Pml – PML nuclear body scaffold, Rattus norvegicus [F1M589]

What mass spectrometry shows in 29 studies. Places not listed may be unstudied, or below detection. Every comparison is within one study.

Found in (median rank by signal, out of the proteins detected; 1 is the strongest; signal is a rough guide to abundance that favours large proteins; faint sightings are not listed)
- kidney — rank 2000 of 7300 (3 studies, 1700 to 3100)
- glomerulus — rank 1900 of 6200 (1 study)
- lung — rank 2100 of 7600 (2 studies, 1400 to 2800)
- thymus — rank 1600 of 3800 (1 study)
- atrial cardiomyocytes — rank 1800 of 4400 (1 study)
- submandibular gland — rank 1900 of 4700 (1 study)
- neurointermediate lobe of pituitary — rank 2400 of 7400 (2 studies, 2300 to 2500)
- NR8383 cells — rank 2200 of 6000 (1 study)
- R28 cells — rank 1900 of 4200 (1 study)
- cardiomyocytes — rank 2200 of 5500 (1 study)
- cultured neuronal cells — rank 2500 of 6300 (1 study)
- PC12 cells — rank 2100 of 3900 (1 study)
- liver — rank 2100 of 4100 (5 studies, 1100 to 2800)
- ovary — rank 1700 of 2400 (1 study)
- Sertoli cells — rank 2400 of 4400 (1 study)
- skeletal muscle — rank 2200 of 3400 (1 study)
- heart — rank 3000 of 6500 (2 studies, 2900 to 3200)
- kidney tubules — rank 3200 of 5900 (1 study)
- left atrium — rank 3200 of 5600 (1 study)
- testis — rank 3300 of 5600 (1 study)
- heart primordium — rank 3800 of 7200 (1 study)
- left ventricle — rank 3300 of 5400 (1 study)
- right atrium — rank 3500 of 5700 (1 study)
- bone marrow mesenchymal stromal cells — rank 4000 of 7300 (1 study)
- right ventricle — rank 3600 of 5300 (1 study)
- primitive heart tube — rank 4200 of 7100 (1 study)

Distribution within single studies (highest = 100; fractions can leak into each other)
- lung 100, kidney 82, skeletal muscle 45, testis 30

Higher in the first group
- Tbx18 transduction vs GFP transduction, in neonatal rat ventricular myocytes in culture: 1.6-fold (n=5)
- 3D spheroid culture vs 2D monolayer culture, in primary cells from DMBA-induced mammary tumours of female Wistar rats, expanded in culture: 2.2-fold (n=5)

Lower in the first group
- angiotumoroid (tumor cells plus microvascular fragments) vs tumor cell spheroid, in angiotumoroids of primary rat breast tumor cells co-cultured with adipose-derived microvascular fragments in low-attachment culture vs spheroids of primary rat breast tumor cells grown in low-attachment culture: 2.5-fold (n=4)
- angiotumoroid (tumor cells plus microvascular fragments) vs microvascular fragment spheroid, in angiotumoroids of primary rat breast tumor cells co-cultured with adipose-derived microvascular fragments in low-attachment culture vs spheroids of rat adipose-derived microvascular fragments grown in low-attachment culture: 2.2-fold (n=4)

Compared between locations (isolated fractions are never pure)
- tubules vs glomeruli, after ex vivo perifusion, in Rattus norvegicus: 4.1-fold lower (n=3)
- testis vs kidney, in Rattus norvegicus: 2.6-fold lower (n=4)

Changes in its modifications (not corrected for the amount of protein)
- S605 phosphorylation (F1M589): myocardial hypertrophy and fibrosis model vs control, in rat cardiac cells in an in vitro model of myocardial hypertrophy and fibrosis: 4.3-fold lower (n=3)